Canis lupus AT-hook containing transcription factor 1 (AHCTF1)

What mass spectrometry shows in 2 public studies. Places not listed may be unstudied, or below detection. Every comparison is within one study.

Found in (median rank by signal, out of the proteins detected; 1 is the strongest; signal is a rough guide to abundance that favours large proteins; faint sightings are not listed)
- endothelial colony-forming cells | #1800 of 7200 (1 study)

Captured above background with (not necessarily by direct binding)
- claudin 1 pull-down vs GFP alone [anti-GFP pull-downs from MDCK-C7 cells expressing tagged human claudins or GFP]: 3-fold (n=4)
- claudin 15 pull-down vs GFP alone [anti-GFP pull-downs from MDCK-C7 cells expressing tagged human claudins or GFP]: 2.4-fold (n=4)
- claudin 5 pull-down vs GFP alone [anti-GFP pull-downs from MDCK-C7 cells expressing tagged human claudins or GFP]: 3-fold (n=4)